== Oryza sativa Os06g0306600, Os06g0306600 protein ==

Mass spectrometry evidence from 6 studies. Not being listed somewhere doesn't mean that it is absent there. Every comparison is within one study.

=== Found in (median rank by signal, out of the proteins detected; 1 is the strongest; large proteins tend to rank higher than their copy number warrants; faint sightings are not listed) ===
* shoot (Oryza sativa with Rhizoctonia solani): #1900 of 4300 (1 study)
* shoot: #2000 of 4300 (1 study)
* seed: #2400 of 6000 (1 study)
* leaf: #2900 of 7700 (4 studies, 1700 to 4200)

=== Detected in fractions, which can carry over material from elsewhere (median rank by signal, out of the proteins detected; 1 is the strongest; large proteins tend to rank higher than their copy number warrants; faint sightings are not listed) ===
* shoot, extracellular vesicles: #470 of 3900 (1 study)
* shoot, extracellular vesicles (Oryza sativa with Rhizoctonia solani): #480 of 3300 (1 study)
* leaf, plasma membrane: #520 of 2000 (1 study)

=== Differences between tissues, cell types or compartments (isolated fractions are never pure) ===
* Oryza sativa | seed vs leaf | 1.9-fold higher (n=3)